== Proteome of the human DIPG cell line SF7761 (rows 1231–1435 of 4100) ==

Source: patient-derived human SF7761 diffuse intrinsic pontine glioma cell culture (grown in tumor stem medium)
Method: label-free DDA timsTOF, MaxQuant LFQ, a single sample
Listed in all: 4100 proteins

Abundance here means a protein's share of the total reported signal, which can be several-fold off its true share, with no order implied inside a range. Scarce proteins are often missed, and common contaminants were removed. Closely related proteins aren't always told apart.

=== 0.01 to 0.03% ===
ABCB6 (ATP-binding cassette sub-family B member 6)
ABCF1 (ATP-binding cassette sub-family F member 1)
ABRACL (Costars family protein ABRACL)
ACAA1 (3-ketoacyl-CoA thiolase, peroxisomal)
ACP2 (Lysosomal acid phosphatase)
ACTL6A (Actin-like protein 6A)
ADA (Adenosine deaminase)
AGA (N(4)-(beta-N-acetylglucosaminyl)-L-asparaginase)
AGPS (Alkyldihydroxyacetonephosphate synthase, peroxisomal)
AGT (Angiotensinogen)
AHNAK (Neuroblast differentiation-associated protein AHNAK)
ALDH1B1 (Aldehyde dehydrogenase X, mitochondrial)
AP3B1 (AP-3 complex subunit beta-1)
APEH (Acylamino-acid-releasing enzyme)
ARHGAP1 (Rho GTPase-activating protein 1)
ARL3 (ADP-ribosylation factor-like protein 3)
ARPC5 (Actin-related protein 2/3 complex subunit 5)
ASPH (Aspartyl/asparaginyl beta-hydroxylase)
ATP6AP2 (Renin receptor)
ATXN2L (Ataxin-2-like protein)
AUP1 (Lipid droplet-regulating VLDL assembly factor AUP1)
BABAM2 (BRISC and BRCA1-A complex member 2)
BCAT2 (Branched-chain-amino-acid aminotransferase, mitochondrial)
BZW2 (eIF5-mimic protein 1)
CA2 (Carbonic anhydrase 2)
CAPNS1 (Calpain small subunit 1)
CDC73 (Parafibromin)
CERT1 (Ceramide transfer protein)
CISD2 (CDGSH iron-sulfur domain-containing protein 2)
COX20 (Cytochrome c oxidase assembly protein COX20, mitochondrial)
CPVL (Probable serine carboxypeptidase CPVL)
CRYZ (Quinone oxidoreductase)
CSK (Tyrosine-protein kinase CSK)
CTNNBL1 (Beta-catenin-like protein 1)
DBNL (Drebrin-like protein)
DCLK2 (Serine/threonine-protein kinase DCLK2)
DCTD (Deoxycytidylate deaminase)
DCTN1 (Dynactin subunit 1)
DDR1 (Epithelial discoidin domain-containing receptor 1)
DEGS1 (Sphingolipid delta(4)-desaturase DES1)
DIP2B (Disco-interacting protein 2 homolog B)
DOCK7 (Dedicator of cytokinesis protein 7)
DPP6 (A-type potassium channel modulatory protein DPP6)
DYNLRB1/DYNLRB2 (Dynein light chain roadblock-type 1)
EDC4 (Enhancer of mRNA-decapping protein 4)
EIF5B (Eukaryotic translation initiation factor 5B)
EPB41L2 (Band 4.1-like protein 2)
FAH (Fumarylacetoacetase)
FAHD1 (Oxaloacetate tautomerase FAHD1, mitochondrial)
FAM98B (Protein FAM98B)
FARSA (Phenylalanine--tRNA ligase alpha subunit)
FERMT2 (Fermitin family homolog 2)
FLNB (Filamin-B)
G3BP2 (Ras GTPase-activating protein-binding protein 2)
GATAD2B (Transcriptional repressor p66-beta)
GGCT (Gamma-glutamylcyclotransferase)
GHITM (Growth hormone-inducible transmembrane protein)
GNL1 (Guanine nucleotide-binding protein-like 1)
GPR107 (Protein GPR107)
GPX7 (Glutathione peroxidase 7)
GSTM3 (Glutathione S-transferase Mu 3)
GTF3C1 (General transcription factor 3C polypeptide 1)
GTPBP1 (GTP-binding protein 1)
HMBS (Porphobilinogen deaminase)
HMGN2 (Non-histone chromosomal protein HMG-17)
HNRNPH2 (Heterogeneous nuclear ribonucleoprotein H2)
HP1BP3 (Heterochromatin protein 1-binding protein 3)
HSPH1 (Heat shock protein 105 kDa)
HUWE1 (E3 ubiquitin-protein ligase HUWE1)
ISOC1 (Isochorismatase domain-containing protein 1)
ISOC2 (Isochorismatase domain-containing protein 2)
ITPA (Inosine triphosphate pyrophosphatase)
IWS1 (Protein IWS1 homolog)
JAG1 (Protein jagged-1)
KARS1 (Lysine--tRNA ligase)
KIF21A (Kinesin-like protein KIF21A)
KIF5B (Kinesin-1 heavy chain)
LAMB1 (Laminin subunit beta-1)
LMF2 (Lipase maturation factor 2)
LRATD2 (Protein LRATD2)
LYPLA1 (Acyl-protein thioesterase 1)
MARCKS (Myristoylated alanine-rich C-kinase substrate)
MAT2B (Methionine adenosyltransferase 2 subunit beta)
MCMBP (Mini-chromosome maintenance complex-binding protein)
MEST (Mesoderm-specific transcript homolog protein)
MICOS13 (MICOS complex subunit MIC13)
MMS19 (MMS19 nucleotide excision repair protein homolog)
MPDU1 (Mannose-P-dolichol utilization defect 1 protein)
MPST (3-mercaptopyruvate sulfurtransferase)
MRPL15 (Large ribosomal subunit protein uL15m)
MRPL19 (Large ribosomal subunit protein bL19m)
MRPL28 (Large ribosomal subunit protein bL28m)
MRPL4 (Large ribosomal subunit protein uL4m)
MRPL53 (Large ribosomal subunit protein mL53)
MRPS30 (Large ribosomal subunit protein mL65)
MRPS35 (Small ribosomal subunit protein mS35)
MRPS5 (Small ribosomal subunit protein uS5m)
MRPS9 (Small ribosomal subunit protein uS9m)
MSH2 (DNA mismatch repair protein Msh2)
MSH6 (DNA mismatch repair protein Msh6)
MSI1 (RNA-binding protein Musashi homolog 1)
MTFP1 (Mitochondrial fission process protein 1)
MTPN (Myotrophin)
MYH10 (Myosin-10)
NAGK (N-acetyl-D-glucosamine kinase)
NAMPT (Nicotinamide phosphoribosyltransferase)
NCALD (Neurocalcin-delta)
NDUFA8 (NADH dehydrogenase [ubiquinone] 1 alpha subcomplex subunit 8)
NDUFAF7 (Protein arginine methyltransferase NDUFAF7, mitochondrial)
NDUFB5 (NADH dehydrogenase [ubiquinone] 1 beta subcomplex subunit 5, mitochondrial)
NEDD8 (Ubiquitin-like protein NEDD8)
NELFB (Negative elongation factor B)
NGEF (Ephexin-1)
NIT1 (Deaminated glutathione amidase)
NOLC1 (Nucleolar and coiled-body phosphoprotein 1)
NPLOC4 (Nuclear protein localization protein 4 homolog)
NSDHL (Sterol-4-alpha-carboxylate 3-dehydrogenase, decarboxylating)
NUCB2 (Nucleobindin-2)
NUP155 (Nuclear pore complex protein Nup155)
NUP214 (Nuclear pore complex protein Nup214)
OGA (Protein O-GlcNAcase)
P3H1 (Prolyl 3-hydroxylase 1)
PACSIN2 (Protein kinase C and casein kinase substrate in neurons protein 2)
PAFAH1B1 (Platelet-activating factor acetylhydrolase IB subunit beta)
PBK (Lymphokine-activated killer T-cell-originated protein kinase)
PC (Pyruvate carboxylase, mitochondrial)
PCYT1A (Choline-phosphate cytidylyltransferase A)
PDAP1 (28 kDa heat- and acid-stable phosphoprotein)
PDCD6IP (Programmed cell death 6-interacting protein)
PDXK (Pyridoxal kinase)
PEF1 (Peflin)
PFDN2 (Prefoldin subunit 2)
PGAP1 (GPI inositol-deacylase)
PITPNB (Phosphatidylinositol transfer protein beta isoform)
PLPBP (Pyridoxal phosphate homeostasis protein)
PNPT1 (Polyribonucleotide nucleotidyltransferase 1, mitochondrial)
POLDIP3 (Polymerase delta-interacting protein 3)
PPM1A (Protein phosphatase 1A)
PRAF2 (PRA1 family protein 2)
PREX1 (Phosphatidylinositol 3,4,5-trisphosphate-dependent Rac exchanger 1 protein)
PRKAR2A (cAMP-dependent protein kinase type II-alpha regulatory subunit)
PRPF31 (U4/U6 small nuclear ribonucleoprotein Prp31)
PRPF4 (U4/U6 small nuclear ribonucleoprotein Prp4)
PSMB8 (Proteasome subunit beta type-8)
PSMB9 (Proteasome subunit beta type-9)
PSMD14 (26S proteasome non-ATPase regulatory subunit 14)
RAB3GAP1 (Rab3 GTPase-activating protein catalytic subunit)
RAB3GAP2 (Rab3 GTPase-activating protein non-catalytic subunit)
RAB5A (Ras-related protein Rab-5A)
RAB6C (Ras-related protein Rab-6C)
RBBP7 (Histone-binding protein RBBP7)
RBM14 (RNA-binding protein 14)
RBM8A (RNA-binding protein 8A)
RDH11 (Retinol dehydrogenase 11)
REEP5 (Receptor expression-enhancing protein 5)
RPL22 (Large ribosomal subunit protein eL22)
RPL23 (Large ribosomal subunit protein uL14)
RPL27 (Large ribosomal subunit protein eL27)
RPL27A (Large ribosomal subunit protein uL15)
RPL36 (Large ribosomal subunit protein eL36)
RPLP2 (Large ribosomal subunit protein P2)
RPRD2 (Regulation of nuclear pre-mRNA domain-containing protein 2)
RPS29 (Small ribosomal subunit protein uS14)
SCAF8 (SR-related and CTD-associated factor 8)
SCARB1 (Scavenger receptor class B member 1)
SCO1 (Protein SCO1 homolog, mitochondrial)
SEC61A1 (Protein transport protein Sec61 subunit alpha isoform 1)
SEZ6L (Seizure 6-like protein)
SF3B6 (Splicing factor 3B subunit 6)
SGTA (Small glutamine-rich tetratricopeptide repeat-containing protein alpha)
SH3BGRL3 (SH3 domain-binding glutamic acid-rich-like protein 3)
SLC25A17 (Peroxisomal membrane protein PMP34)
SLC2A1 (Solute carrier family 2, facilitated glucose transporter member 1)
SLC44A2 (Choline transporter-like protein 2)
SLC7A1 (High affinity cationic amino acid transporter 1)
SMARCA5 (SWI/SNF-related matrix-associated actin-dependent regulator of chromatin subfamily A member 5)
SMU1 (WD40 repeat-containing protein SMU1)
SNRNP40 (U5 small nuclear ribonucleoprotein 40 kDa protein)
SNRPD2 (Small nuclear ribonucleoprotein Sm D2)
SQOR (Sulfide:quinone oxidoreductase, mitochondrial)
STAT1 (Signal transducer and activator of transcription 1-alpha/beta)
STT3A (Dolichyl-diphosphooligosaccharide--protein glycosyltransferase subunit STT3A)
STX12 (Syntaxin-12)
SYT11 (Synaptotagmin-11)
TAF15 (TATA-binding protein-associated factor 2N)
TBCE (Tubulin-specific chaperone E)
TCEA1 (Transcription elongation factor A protein 1)
TMED4 (Transmembrane emp24 domain-containing protein 4)
TMT1A (Thiol S-methyltransferase TMT1A)
TOM1 (Target of Myb1 membrane trafficking protein)
TRA2B (Transformer-2 protein homolog beta)
TSN (Translin)
TXNDC17 (Thioredoxin domain-containing protein 17)
UAP1 (UDP-N-acetylhexosamine pyrophosphorylase)
UBA2 (SUMO-activating enzyme subunit 2)
UBQLN2 (Ubiquilin-2)
UFL1 (E3 UFM1-protein ligase 1)
UFM1 (Ubiquitin-fold modifier 1)
USP39 (Ubiquitin carboxyl-terminal hydrolase 39)
VAPB (Vesicle-associated membrane protein-associated protein B/C)
VBP1 (Prefoldin subunit 3)
VCL (Vinculin)
WBP11 (WW domain-binding protein 11)
XPO5 (Exportin-5)
ZC3H15 (Zinc finger CCCH domain-containing protein 15)